## Small ribosomal subunit protein bS6m (MRPS6), Bos taurus

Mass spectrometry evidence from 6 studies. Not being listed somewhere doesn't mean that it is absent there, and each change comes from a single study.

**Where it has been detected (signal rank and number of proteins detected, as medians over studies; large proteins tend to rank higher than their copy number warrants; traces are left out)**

• myoblasts | rank 1400 of 4800 (1 study)
• MDBK cells (Bos taurus with Caprine alphaherpesvirus 1) | rank 1400 of 3100 (1 study)
• MDBK cells | rank 1400 of 3100 (1 study)
• rumen epithelium | rank 1900 of 3000 (1 study)
• kidney | rank 3100 of 5200 (1 study)
• granulosa cells | rank 2800 of 4100 (1 study)

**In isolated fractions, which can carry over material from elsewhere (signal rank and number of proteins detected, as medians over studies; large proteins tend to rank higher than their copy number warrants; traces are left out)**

• heart, mitochondria | rank 400 of 3500 (1 study)